**Protein abundance in human HEK-293T cells 12 hours after HIV-1 pseudovirion transduction (1 to 265 of 795)**

HEK-293T human embryonic kidney cells were transduced with HIV-1-based pseudovirions in the presence of polybrene and collected after 12 hours. Pseudovirions are replication-defective viral particles that carry out entry, reverse transcription and integration but cannot produce further infectious virus, making them a model of the early phase of infection and of lentiviral vector use. Whole-cell lysates were analysed by gel-based LC-MS/MS.

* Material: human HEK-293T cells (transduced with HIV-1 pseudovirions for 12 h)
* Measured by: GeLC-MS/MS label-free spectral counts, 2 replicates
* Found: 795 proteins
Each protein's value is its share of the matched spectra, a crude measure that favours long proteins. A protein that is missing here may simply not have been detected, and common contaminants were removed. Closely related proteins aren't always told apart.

{"Gene": "HSPD1", "Protein name": "60 kDa heat shock protein, mitochondrial", "Abundance (%)": 4.8}
{"Gene": "ACTB", "Protein name": "Actin, cytoplasmic 1", "Abundance (%)": 3.6}
{"Gene": "ENO1", "Protein name": "Alpha-enolase", "Abundance (%)": 1.7}
{"Gene": "EEF2", "Protein name": "Elongation factor 2", "Abundance (%)": 1.5}
{"Gene": "ALDOA", "Protein name": "Fructose-bisphosphate aldolase A", "Abundance (%)": 1.4}
{"Gene": "HSPA1A/HSPA1B", "Protein name": "Heat shock 70 kDa protein 1A", "Abundance (%)": 1.2}
{"Gene": "HSPA8", "Protein name": "Heat shock cognate 71 kDa protein", "Abundance (%)": 1.2}
{"Gene": "H1-4", "Protein name": "Histone H1.4", "Abundance (%)": 1.1}
{"Gene": "NONO", "Protein name": "Non-POU domain-containing octamer-binding protein", "Abundance (%)": 1.1}
{"Gene": "SFPQ", "Protein name": "Splicing factor, proline- and glutamine-rich", "Abundance (%)": 1}
{"Gene": "VIM", "Protein name": "Vimentin", "Abundance (%)": 1}
{"Gene": "FLNA", "Protein name": "Filamin-A", "Abundance (%)": 0.97}
{"Gene": "MYH9", "Protein name": "Myosin-9", "Abundance (%)": 0.92}
{"Gene": "HNRNPA2B1", "Protein name": "Heterogeneous nuclear ribonucleoproteins A2/B1", "Abundance (%)": 0.9}
{"Gene": "HNRNPM", "Protein name": "Heterogeneous nuclear ribonucleoprotein M", "Abundance (%)": 0.89}
{"Gene": "CKB", "Protein name": "Creatine kinase B-type", "Abundance (%)": 0.88}
{"Gene": "NPM1", "Protein name": "Nucleophosmin", "Abundance (%)": 0.88}
{"Gene": "EEF1A1/EEF1A1P5", "Protein name": "Elongation factor 1-alpha 1", "Abundance (%)": 0.82}
{"Gene": "H2BC5", "Protein name": "Histone H2B type 1-D", "Abundance (%)": 0.7}
{"Gene": "PHGDH", "Protein name": "D-3-phosphoglycerate dehydrogenase", "Abundance (%)": 0.69}
{"Gene": "KHSRP", "Protein name": "Far upstream element-binding protein 2", "Abundance (%)": 0.68}
{"Gene": "PKM", "Protein name": "Pyruvate kinase PKM", "Abundance (%)": 0.67}
{"Gene": "PDIA3", "Protein name": "Protein disulfide-isomerase A3", "Abundance (%)": 0.67}
{"Gene": "HSPA5", "Protein name": "Endoplasmic reticulum chaperone BiP", "Abundance (%)": 0.66}
{"Gene": "NCL", "Protein name": "Nucleolin", "Abundance (%)": 0.64}
{"Gene": "HNRNPU", "Protein name": "Heterogeneous nuclear ribonucleoprotein U", "Abundance (%)": 0.64}
{"Gene": "STIP1", "Protein name": "Stress-induced-phosphoprotein 1", "Abundance (%)": 0.62}
{"Gene": "H2AC12/H2AC11/H2AC18", "Protein name": "Histone H2A type 1-H", "Abundance (%)": 0.61}
{"Gene": "TRIM28", "Protein name": "Transcription intermediary factor 1-beta", "Abundance (%)": 0.61}
{"Gene": "TUBB", "Protein name": "Tubulin beta chain", "Abundance (%)": 0.54}
{"Gene": "UBA52", "Protein name": "Ubiquitin-ribosomal protein eL40 fusion protein", "Abundance (%)": 0.52}
{"Gene": "PPIA", "Protein name": "Peptidyl-prolyl cis-trans isomerase A", "Abundance (%)": 0.51}
{"Gene": "CCT3", "Protein name": "T-complex protein 1 subunit gamma", "Abundance (%)": 0.5}
{"Gene": "RPL4", "Protein name": "Large ribosomal subunit protein uL4", "Abundance (%)": 0.5}
{"Gene": "ATP5F1A", "Protein name": "ATP synthase F(1) complex subunit alpha, mitochondrial", "Abundance (%)": 0.5}
{"Gene": "UBA1", "Protein name": "Ubiquitin-like modifier-activating enzyme 1", "Abundance (%)": 0.49}
{"Gene": "PARP1", "Protein name": "Poly [ADP-ribose] polymerase 1", "Abundance (%)": 0.49}
{"Gene": "HSPA9", "Protein name": "Stress-70 protein, mitochondrial", "Abundance (%)": 0.49}
{"Gene": "VCP", "Protein name": "Transitional endoplasmic reticulum ATPase", "Abundance (%)": 0.48}
{"Gene": "TKT", "Protein name": "Transketolase", "Abundance (%)": 0.48}
{"Gene": "DDX17", "Protein name": "Probable ATP-dependent RNA helicase DDX17", "Abundance (%)": 0.48}
{"Gene": "ATP5F1B", "Protein name": "ATP synthase F(1) complex subunit beta, mitochondrial", "Abundance (%)": 0.47}
{"Gene": "EEF1G", "Protein name": "Elongation factor 1-gamma", "Abundance (%)": 0.47}
{"Gene": "GAPDH", "Protein name": "Glyceraldehyde-3-phosphate dehydrogenase", "Abundance (%)": 0.47}
{"Gene": "YWHAZ", "Protein name": "14-3-3 protein zeta/delta", "Abundance (%)": 0.45}
{"Gene": "RPL5", "Protein name": "Large ribosomal subunit protein uL18", "Abundance (%)": 0.44}
{"Gene": "RBMX", "Protein name": "RNA-binding motif protein, X chromosome", "Abundance (%)": 0.44}
{"Gene": "HNRNPK", "Protein name": "Heterogeneous nuclear ribonucleoprotein K", "Abundance (%)": 0.42}
{"Gene": "RPL24", "Protein name": "Large ribosomal subunit protein eL24", "Abundance (%)": 0.41}
{"Gene": "EIF3A", "Protein name": "Eukaryotic translation initiation factor 3 subunit A", "Abundance (%)": 0.41}
{"Gene": "CFL1", "Protein name": "Cofilin-1", "Abundance (%)": 0.4}
{"Gene": "HNRNPA1", "Protein name": "Heterogeneous nuclear ribonucleoprotein A1", "Abundance (%)": 0.39}
{"Gene": "MDH2", "Protein name": "Malate dehydrogenase, mitochondrial", "Abundance (%)": 0.38}
{"Gene": "HNRNPC", "Protein name": "Heterogeneous nuclear ribonucleoproteins C1/C2", "Abundance (%)": 0.37}
{"Gene": "TPI1", "Protein name": "Triosephosphate isomerase", "Abundance (%)": 0.37}
{"Gene": "TUBA1B", "Protein name": "Tubulin alpha-1B chain", "Abundance (%)": 0.36}
{"Gene": "XRCC6", "Protein name": "X-ray repair cross-complementing protein 6", "Abundance (%)": 0.36}
{"Gene": "NUMA1", "Protein name": "Nuclear mitotic apparatus protein 1", "Abundance (%)": 0.35}
{"Gene": "EIF4A1", "Protein name": "Eukaryotic initiation factor 4A-I", "Abundance (%)": 0.35}
{"Gene": "RPL6", "Protein name": "Large ribosomal subunit protein eL6", "Abundance (%)": 0.35}
{"Gene": "RPS12", "Protein name": "Small ribosomal subunit protein eS12", "Abundance (%)": 0.34}
{"Gene": "RPL19", "Protein name": "Large ribosomal subunit protein eL19", "Abundance (%)": 0.34}
{"Gene": "HSP90AB1", "Protein name": "Heat shock protein HSP 90-beta", "Abundance (%)": 0.33}
{"Gene": "EIF4G1", "Protein name": "Eukaryotic translation initiation factor 4 gamma 1", "Abundance (%)": 0.33}
{"Gene": "HMGB1", "Protein name": "High mobility group protein B1", "Abundance (%)": 0.33}
{"Gene": "TLN1", "Protein name": "Talin-1", "Abundance (%)": 0.32}
{"Gene": "RPS6", "Protein name": "Small ribosomal subunit protein eS6", "Abundance (%)": 0.31}
{"Gene": "CCT8", "Protein name": "T-complex protein 1 subunit theta", "Abundance (%)": 0.31}
{"Gene": "YWHAQ", "Protein name": "14-3-3 protein theta", "Abundance (%)": 0.31}
{"Gene": "ACTN4", "Protein name": "Alpha-actinin-4", "Abundance (%)": 0.3}
{"Gene": "PRDX1", "Protein name": "Peroxiredoxin-1", "Abundance (%)": 0.3}
{"Gene": "HNRNPDL", "Protein name": "Heterogeneous nuclear ribonucleoprotein D-like", "Abundance (%)": 0.29}
{"Gene": "MTHFD1", "Protein name": "C-1-tetrahydrofolate synthase, cytoplasmic", "Abundance (%)": 0.29}
{"Gene": "EEF1D", "Protein name": "Elongation factor 1-delta", "Abundance (%)": 0.28}
{"Gene": "PCBP1", "Protein name": "Poly(rC)-binding protein 1", "Abundance (%)": 0.28}
{"Gene": "LDHB", "Protein name": "L-lactate dehydrogenase B chain", "Abundance (%)": 0.27}
{"Gene": "RPL8", "Protein name": "Large ribosomal subunit protein uL2", "Abundance (%)": 0.27}
{"Gene": "MATR3", "Protein name": "Matrin-3", "Abundance (%)": 0.27}
{"Gene": "RPL13", "Protein name": "Large ribosomal subunit protein eL13", "Abundance (%)": 0.27}
{"Gene": "AK2", "Protein name": "Adenylate kinase 2, mitochondrial", "Abundance (%)": 0.26}
{"Gene": "PLS3", "Protein name": "Plastin-3", "Abundance (%)": 0.26}
{"Gene": "YBX1", "Protein name": "Y-box-binding protein 1", "Abundance (%)": 0.25}
{"Gene": "CACYBP", "Protein name": "Calcyclin-binding protein", "Abundance (%)": 0.25}
{"Gene": "TPR", "Protein name": "Nucleoprotein TPR", "Abundance (%)": 0.24}
{"Gene": "FASN", "Protein name": "Fatty acid synthase", "Abundance (%)": 0.24}
{"Gene": "PDIA4", "Protein name": "Protein disulfide-isomerase A4", "Abundance (%)": 0.24}
{"Gene": "DDX5", "Protein name": "Probable ATP-dependent RNA helicase DDX5", "Abundance (%)": 0.24}
{"Gene": "CCT2", "Protein name": "T-complex protein 1 subunit beta", "Abundance (%)": 0.24}
{"Gene": "CDC37", "Protein name": "Hsp90 co-chaperone Cdc37", "Abundance (%)": 0.24}
{"Gene": "CCT5", "Protein name": "T-complex protein 1 subunit epsilon", "Abundance (%)": 0.23}
{"Gene": "FUBP1", "Protein name": "Far upstream element-binding protein 1", "Abundance (%)": 0.23}
{"Gene": "ATP1A1", "Protein name": "Sodium/potassium-transporting ATPase subunit alpha-1", "Abundance (%)": 0.23}
{"Gene": "SF3B1", "Protein name": "Splicing factor 3B subunit 1", "Abundance (%)": 0.23}
{"Gene": "PGAM1", "Protein name": "Phosphoglycerate mutase 1", "Abundance (%)": 0.23}
{"Gene": "PFAS", "Protein name": "Phosphoribosylformylglycinamidine synthase", "Abundance (%)": 0.23}
{"Gene": "PLEC", "Protein name": "Plectin", "Abundance (%)": 0.23}
{"Gene": "HSP90AA1", "Protein name": "Heat shock protein HSP 90-alpha", "Abundance (%)": 0.23}
{"Gene": "AHCY", "Protein name": "Adenosylhomocysteinase", "Abundance (%)": 0.23}
{"Gene": "HNRNPD", "Protein name": "Heterogeneous nuclear ribonucleoprotein D0", "Abundance (%)": 0.23}
{"Gene": "SF3B2", "Protein name": "Splicing factor 3B subunit 2", "Abundance (%)": 0.23}
{"Gene": "RPL14", "Protein name": "Large ribosomal subunit protein eL14", "Abundance (%)": 0.23}
{"Gene": "SRSF1", "Protein name": "Serine/arginine-rich splicing factor 1", "Abundance (%)": 0.23}
{"Gene": "RPS5", "Protein name": "Small ribosomal subunit protein uS7", "Abundance (%)": 0.22}
{"Gene": "YWHAB", "Protein name": "14-3-3 protein beta/alpha", "Abundance (%)": 0.22}
{"Gene": "RPL26", "Protein name": "Large ribosomal subunit protein uL24", "Abundance (%)": 0.22}
{"Gene": "MYH10", "Protein name": "Myosin-10", "Abundance (%)": 0.22}
{"Gene": "RPS8", "Protein name": "Small ribosomal subunit protein eS8", "Abundance (%)": 0.22}
{"Gene": "H1-2", "Protein name": "Histone H1.2", "Abundance (%)": 0.21}
{"Gene": "SRSF3", "Protein name": "Serine/arginine-rich splicing factor 3", "Abundance (%)": 0.21}
{"Gene": "KHDRBS1", "Protein name": "KH domain-containing, RNA-binding, signal transduction-associated protein 1", "Abundance (%)": 0.21}
{"Gene": "RPL29", "Protein name": "Large ribosomal subunit protein eL29", "Abundance (%)": 0.21}
{"Gene": "PSMA1", "Protein name": "Proteasome subunit alpha type-1", "Abundance (%)": 0.21}
{"Gene": "RUVBL2", "Protein name": "RuvB-like 2", "Abundance (%)": 0.21}
{"Gene": "MIF", "Protein name": "Macrophage migration inhibitory factor", "Abundance (%)": 0.21}
{"Gene": "RPL3", "Protein name": "Large ribosomal subunit protein uL3", "Abundance (%)": 0.2}
{"Gene": "RPS14", "Protein name": "Small ribosomal subunit protein uS11", "Abundance (%)": 0.2}
{"Gene": "SMC1A", "Protein name": "Structural maintenance of chromosomes protein 1A", "Abundance (%)": 0.2}
{"Gene": "RPL11", "Protein name": "Large ribosomal subunit protein uL5", "Abundance (%)": 0.2}
{"Gene": "VCL", "Protein name": "Vinculin", "Abundance (%)": 0.2}
{"Gene": "ACTG1", "Protein name": "Actin, cytoplasmic 2", "Abundance (%)": 0.19}
{"Gene": "VARS1", "Protein name": "Valine--tRNA ligase", "Abundance (%)": 0.19}
{"Gene": "HNRNPR", "Protein name": "Heterogeneous nuclear ribonucleoprotein R", "Abundance (%)": 0.19}
{"Gene": "RPSA", "Protein name": "Small ribosomal subunit protein uS2", "Abundance (%)": 0.19}
{"Gene": "U2AF2", "Protein name": "Splicing factor U2AF 65 kDa subunit", "Abundance (%)": 0.19}
{"Gene": "RPS11", "Protein name": "Small ribosomal subunit protein uS17", "Abundance (%)": 0.19}
{"Gene": "SNRPA", "Protein name": "U1 small nuclear ribonucleoprotein A", "Abundance (%)": 0.19}
{"Gene": "YWHAE", "Protein name": "14-3-3 protein epsilon", "Abundance (%)": 0.19}
{"Gene": "PRKDC", "Protein name": "DNA-dependent protein kinase catalytic subunit", "Abundance (%)": 0.19}
{"Gene": "RPL7A", "Protein name": "Large ribosomal subunit protein eL8", "Abundance (%)": 0.19}
{"Gene": "HNRNPL", "Protein name": "Heterogeneous nuclear ribonucleoprotein L", "Abundance (%)": 0.19}
{"Gene": "PCNA", "Protein name": "Proliferating cell nuclear antigen", "Abundance (%)": 0.19}
{"Gene": "ILF3", "Protein name": "Interleukin enhancer-binding factor 3", "Abundance (%)": 0.18}
{"Gene": "H4C1", "Protein name": "Histone H4", "Abundance (%)": 0.18}
{"Gene": "SRSF2", "Protein name": "Serine/arginine-rich splicing factor 2", "Abundance (%)": 0.18}
{"Gene": "AMOT", "Protein name": "Angiomotin", "Abundance (%)": 0.18}
{"Gene": "PA2G4", "Protein name": "Proliferation-associated protein 2G4", "Abundance (%)": 0.18}
{"Gene": "GANAB", "Protein name": "Neutral alpha-glucosidase AB", "Abundance (%)": 0.18}
{"Gene": "PDCD6IP", "Protein name": "Programmed cell death 6-interacting protein", "Abundance (%)": 0.18}
{"Gene": "EPRS1", "Protein name": "Bifunctional glutamate/proline--tRNA ligase", "Abundance (%)": 0.18}
{"Gene": "XRCC5", "Protein name": "X-ray repair cross-complementing protein 5", "Abundance (%)": 0.18}
{"Gene": "RRBP1", "Protein name": "Ribosome-binding protein 1", "Abundance (%)": 0.18}
{"Gene": "RPS7", "Protein name": "Small ribosomal subunit protein eS7", "Abundance (%)": 0.18}
{"Gene": "ST13", "Protein name": "Hsc70-interacting protein", "Abundance (%)": 0.18}
{"Gene": "PGK1", "Protein name": "Phosphoglycerate kinase 1", "Abundance (%)": 0.18}
{"Gene": "CCT4", "Protein name": "T-complex protein 1 subunit delta", "Abundance (%)": 0.17}
{"Gene": "RPL17", "Protein name": "Large ribosomal subunit protein uL22", "Abundance (%)": 0.17}
{"Gene": "SNW1", "Protein name": "SNW domain-containing protein 1", "Abundance (%)": 0.17}
{"Gene": "CAPRIN1", "Protein name": "Caprin-1", "Abundance (%)": 0.17}
{"Gene": "RPL36", "Protein name": "Large ribosomal subunit protein eL36", "Abundance (%)": 0.17}
{"Gene": "H3C15", "Protein name": "Histone H3.2", "Abundance (%)": 0.17}
{"Gene": "PHB", "Protein name": "Prohibitin", "Abundance (%)": 0.17}
{"Gene": "CLTC", "Protein name": "Clathrin heavy chain 1", "Abundance (%)": 0.16}
{"Gene": "SUPT16H", "Protein name": "FACT complex subunit SPT16", "Abundance (%)": 0.16}
{"Gene": "PTBP1", "Protein name": "Polypyrimidine tract-binding protein 1", "Abundance (%)": 0.16}
{"Gene": "SPTAN1", "Protein name": "Spectrin alpha chain, non-erythrocytic 1", "Abundance (%)": 0.16}
{"Gene": "HSP90B1", "Protein name": "Endoplasmin", "Abundance (%)": 0.16}
{"Gene": "RPS20", "Protein name": "Small ribosomal subunit protein uS10", "Abundance (%)": 0.15}
{"Gene": "P4HB", "Protein name": "Protein disulfide-isomerase", "Abundance (%)": 0.15}
{"Gene": "RAN", "Protein name": "GTP-binding nuclear protein Ran", "Abundance (%)": 0.15}
{"Gene": "TUBB4B", "Protein name": "Tubulin beta-4B chain", "Abundance (%)": 0.15}
{"Gene": "EIF5A", "Protein name": "Eukaryotic translation initiation factor 5A-1", "Abundance (%)": 0.15}
{"Gene": "KIF5B", "Protein name": "Kinesin-1 heavy chain", "Abundance (%)": 0.15}
{"Gene": "AMY1A/AMY1B/AMY1C", "Protein name": "Alpha-amylase 1A", "Abundance (%)": 0.15}
{"Gene": "RPS3A", "Protein name": "Small ribosomal subunit protein eS1", "Abundance (%)": 0.15}
{"Gene": "QKI", "Protein name": "KH domain-containing RNA-binding protein QKI", "Abundance (%)": 0.14}
{"Gene": "HMGB2", "Protein name": "High mobility group protein B2", "Abundance (%)": 0.14}
{"Gene": "TALDO1", "Protein name": "Transaldolase", "Abundance (%)": 0.14}
{"Gene": "RTCB", "Protein name": "RNA-splicing ligase RtcB homolog", "Abundance (%)": 0.14}
{"Gene": "HNRNPH1", "Protein name": "Heterogeneous nuclear ribonucleoprotein H", "Abundance (%)": 0.14}
{"Gene": "KPNB1", "Protein name": "Importin subunit beta-1", "Abundance (%)": 0.14}
{"Gene": "SND1", "Protein name": "Staphylococcal nuclease domain-containing protein 1", "Abundance (%)": 0.14}
{"Gene": "EZR", "Protein name": "Ezrin", "Abundance (%)": 0.14}
{"Gene": "IMPDH2", "Protein name": "Inosine-5'-monophosphate dehydrogenase 2", "Abundance (%)": 0.14}
{"Gene": "SLC1A5", "Protein name": "Neutral amino acid transporter B(0)", "Abundance (%)": 0.14}
{"Gene": "EDC4", "Protein name": "Enhancer of mRNA-decapping protein 4", "Abundance (%)": 0.14}
{"Gene": "NUDC", "Protein name": "Nuclear migration protein nudC", "Abundance (%)": 0.13}
{"Gene": "DDX21", "Protein name": "Nucleolar RNA helicase 2", "Abundance (%)": 0.13}
{"Gene": "SRSF6", "Protein name": "Serine/arginine-rich splicing factor 6", "Abundance (%)": 0.13}
{"Gene": "SMC3", "Protein name": "Structural maintenance of chromosomes protein 3", "Abundance (%)": 0.13}
{"Gene": "IGF2BP1", "Protein name": "Insulin-like growth factor 2 mRNA-binding protein 1", "Abundance (%)": 0.13}
{"Gene": "RPL7", "Protein name": "Large ribosomal subunit protein uL30", "Abundance (%)": 0.13}
{"Gene": "HNRNPA3", "Protein name": "Heterogeneous nuclear ribonucleoprotein A3", "Abundance (%)": 0.13}
{"Gene": "SF3A3", "Protein name": "Splicing factor 3A subunit 3", "Abundance (%)": 0.13}
{"Gene": "ACLY", "Protein name": "ATP-citrate synthase", "Abundance (%)": 0.13}
{"Gene": "CCT7", "Protein name": "T-complex protein 1 subunit eta", "Abundance (%)": 0.13}
{"Gene": "UBXN1", "Protein name": "UBX domain-containing protein 1", "Abundance (%)": 0.13}
{"Gene": "RPL23", "Protein name": "Large ribosomal subunit protein uL14", "Abundance (%)": 0.13}
{"Gene": "THRAP3", "Protein name": "Thyroid hormone receptor-associated protein 3", "Abundance (%)": 0.13}
{"Gene": "RPL35", "Protein name": "Large ribosomal subunit protein uL29", "Abundance (%)": 0.13}
{"Gene": "PRKCSH", "Protein name": "Glucosidase 2 subunit beta", "Abundance (%)": 0.13}
{"Gene": "DHX9", "Protein name": "ATP-dependent RNA helicase A", "Abundance (%)": 0.12}
{"Gene": "SF1", "Protein name": "Splicing factor 1", "Abundance (%)": 0.12}
{"Gene": "CAPZA1", "Protein name": "F-actin-capping protein subunit alpha-1", "Abundance (%)": 0.12}
{"Gene": "LUC7L2", "Protein name": "Putative RNA-binding protein Luc7-like 2", "Abundance (%)": 0.12}
{"Gene": "FTSJ3", "Protein name": "pre-rRNA 2'-O-ribose RNA methyltransferase FTSJ3", "Abundance (%)": 0.12}
{"Gene": "LMNB1", "Protein name": "Lamin-B1", "Abundance (%)": 0.12}
{"Gene": "HNRNPA0", "Protein name": "Heterogeneous nuclear ribonucleoprotein A0", "Abundance (%)": 0.12}
{"Gene": "HNRNPAB", "Protein name": "Heterogeneous nuclear ribonucleoprotein A/B", "Abundance (%)": 0.12}
{"Gene": "CTNNA1", "Protein name": "Catenin alpha-1", "Abundance (%)": 0.12}
{"Gene": "EEF1B2", "Protein name": "Elongation factor 1-beta", "Abundance (%)": 0.12}
{"Gene": "SRRM2", "Protein name": "Serine/arginine repetitive matrix protein 2", "Abundance (%)": 0.11}
{"Gene": "IRS4", "Protein name": "Insulin receptor substrate 4", "Abundance (%)": 0.11}
{"Gene": "ZC3HAV1", "Protein name": "Zinc finger CCCH-type antiviral protein 1", "Abundance (%)": 0.11}
{"Gene": "RBM14", "Protein name": "RNA-binding protein 14", "Abundance (%)": 0.11}
{"Gene": "ATIC", "Protein name": "Bifunctional purine biosynthesis protein ATIC", "Abundance (%)": 0.11}
{"Gene": "TPM4", "Protein name": "Tropomyosin alpha-4 chain", "Abundance (%)": 0.11}
{"Gene": "SNRNP70", "Protein name": "U1 small nuclear ribonucleoprotein 70 kDa", "Abundance (%)": 0.11}
{"Gene": "PGRMC1", "Protein name": "Membrane-associated progesterone receptor component 1", "Abundance (%)": 0.11}
{"Gene": "EIF3C", "Protein name": "Eukaryotic translation initiation factor 3 subunit C", "Abundance (%)": 0.11}
{"Gene": "MCM3", "Protein name": "DNA replication licensing factor MCM3", "Abundance (%)": 0.11}
{"Gene": "FLNB", "Protein name": "Filamin-B", "Abundance (%)": 0.11}
{"Gene": "CAD", "Protein name": "Multifunctional protein CAD", "Abundance (%)": 0.11}
{"Gene": "H2AZ1", "Protein name": "Histone H2A.Z", "Abundance (%)": 0.11}
{"Gene": "ZNF326", "Protein name": "DBIRD complex subunit ZNF326", "Abundance (%)": 0.11}
{"Gene": "CORO1C", "Protein name": "Coronin-1C", "Abundance (%)": 0.11}
{"Gene": "ERH", "Protein name": "Enhancer of rudimentary homolog", "Abundance (%)": 0.11}
{"Gene": "RARS1", "Protein name": "Arginine--tRNA ligase, cytoplasmic", "Abundance (%)": 0.11}
{"Gene": "CCT6A", "Protein name": "T-complex protein 1 subunit zeta", "Abundance (%)": 0.11}
{"Gene": "RANBP1", "Protein name": "Ran-specific GTPase-activating protein", "Abundance (%)": 0.11}
{"Gene": "MCM4", "Protein name": "DNA replication licensing factor MCM4", "Abundance (%)": 0.11}
{"Gene": "CAPZB", "Protein name": "F-actin-capping protein subunit beta", "Abundance (%)": 0.11}
{"Gene": "PDIA6", "Protein name": "Protein disulfide-isomerase A6", "Abundance (%)": 0.11}
{"Gene": "LDHA", "Protein name": "L-lactate dehydrogenase A chain", "Abundance (%)": 0.11}
{"Gene": "LARP1", "Protein name": "La-related protein 1", "Abundance (%)": 0.1}
{"Gene": "BOP1", "Protein name": "Ribosome biogenesis protein BOP1", "Abundance (%)": 0.1}
{"Gene": "RRP1", "Protein name": "Ribosomal RNA processing protein 1 homolog A", "Abundance (%)": 0.1}
{"Gene": "RBBP7", "Protein name": "Histone-binding protein RBBP7", "Abundance (%)": 0.1}
{"Gene": "RPL28", "Protein name": "Large ribosomal subunit protein eL28", "Abundance (%)": 0.1}
{"Gene": "CSE1L", "Protein name": "Exportin-2", "Abundance (%)": 0.1}
{"Gene": "ANP32A", "Protein name": "Acidic leucine-rich nuclear phosphoprotein 32 family member A", "Abundance (%)": 0.1}
{"Gene": "CSDE1", "Protein name": "Cold shock domain-containing protein E1", "Abundance (%)": 0.1}
{"Gene": "ERP29", "Protein name": "Endoplasmic reticulum resident protein 29", "Abundance (%)": 0.1}
{"Gene": "DHX15", "Protein name": "ATP-dependent RNA helicase DHX15", "Abundance (%)": 0.1}
{"Gene": "TCERG1", "Protein name": "Transcription elongation regulator 1", "Abundance (%)": 0.1}
{"Gene": "HCFC1", "Protein name": "Host cell factor 1", "Abundance (%)": 0.1}
{"Gene": "KTN1", "Protein name": "Kinectin", "Abundance (%)": 0.1}
{"Gene": "PABPC1", "Protein name": "Polyadenylate-binding protein 1", "Abundance (%)": 0.1}
{"Gene": "TCP1", "Protein name": "T-complex protein 1 subunit alpha", "Abundance (%)": 0.1}
{"Gene": "SHMT2", "Protein name": "Serine hydroxymethyltransferase, mitochondrial", "Abundance (%)": 0.099}
{"Gene": "PSMD6", "Protein name": "26S proteasome non-ATPase regulatory subunit 6", "Abundance (%)": 0.098}
{"Gene": "NASP", "Protein name": "Nuclear autoantigenic sperm protein", "Abundance (%)": 0.098}
{"Gene": "GLUL", "Protein name": "Glutamine synthetase", "Abundance (%)": 0.098}
{"Gene": "H1-3", "Protein name": "Histone H1.3", "Abundance (%)": 0.096}
{"Gene": "RPL27A", "Protein name": "Large ribosomal subunit protein uL15", "Abundance (%)": 0.096}
{"Gene": "RPS17", "Protein name": "Small ribosomal subunit protein eS17", "Abundance (%)": 0.095}
{"Gene": "RPL32", "Protein name": "Large ribosomal subunit protein eL32", "Abundance (%)": 0.093}
{"Gene": "DLD", "Protein name": "Dihydrolipoyl dehydrogenase, mitochondrial", "Abundance (%)": 0.092}
{"Gene": "PFN1", "Protein name": "Profilin-1", "Abundance (%)": 0.092}
{"Gene": "EIF4B", "Protein name": "Eukaryotic translation initiation factor 4B", "Abundance (%)": 0.09}
{"Gene": "DDX3X", "Protein name": "ATP-dependent RNA helicase DDX3X", "Abundance (%)": 0.09}
{"Gene": "PRRC2A", "Protein name": "Protein PRRC2A", "Abundance (%)": 0.09}
{"Gene": "H1-10", "Protein name": "Histone H1.10", "Abundance (%)": 0.089}
{"Gene": "HNRNPUL1", "Protein name": "Heterogeneous nuclear ribonucleoprotein U-like protein 1", "Abundance (%)": 0.089}
{"Gene": "CSTF2", "Protein name": "Cleavage stimulation factor subunit 2", "Abundance (%)": 0.089}
{"Gene": "PRDX6", "Protein name": "Peroxiredoxin-6", "Abundance (%)": 0.087}
{"Gene": "LRRC47", "Protein name": "Leucine-rich repeat-containing protein 47", "Abundance (%)": 0.086}
{"Gene": "RPL10A", "Protein name": "Large ribosomal subunit protein uL1", "Abundance (%)": 0.086}
{"Gene": "U2AF1", "Protein name": "Splicing factor U2AF 35 kDa subunit", "Abundance (%)": 0.085}
{"Gene": "KCTD12", "Protein name": "BTB/POZ domain-containing protein KCTD12", "Abundance (%)": 0.085}
{"Gene": "DUT", "Protein name": "Deoxyuridine 5'-triphosphate nucleotidohydrolase, mitochondrial", "Abundance (%)": 0.085}
{"Gene": "IPO5", "Protein name": "Importin-5", "Abundance (%)": 0.084}
{"Gene": "G3BP1", "Protein name": "Ras GTPase-activating protein-binding protein 1", "Abundance (%)": 0.084}
{"Gene": "NUP93", "Protein name": "Nuclear pore complex protein Nup93", "Abundance (%)": 0.084}
{"Gene": "RPL12", "Protein name": "Large ribosomal subunit protein uL11", "Abundance (%)": 0.084}
{"Gene": "H2BC18", "Protein name": "Histone H2B type 2-F", "Abundance (%)": 0.083}

Chaperones dominate the upper ranks: mitochondrial HSP60, HSC70, inducible HSP70 (HSPA1A/B), BiP and the co-chaperone STIP1, alongside actin, glycolytic enzymes and nuclear RNA-binding proteins such as NONO, SFPQ and hnRNPs. No viral proteins appear among the most abundant entries.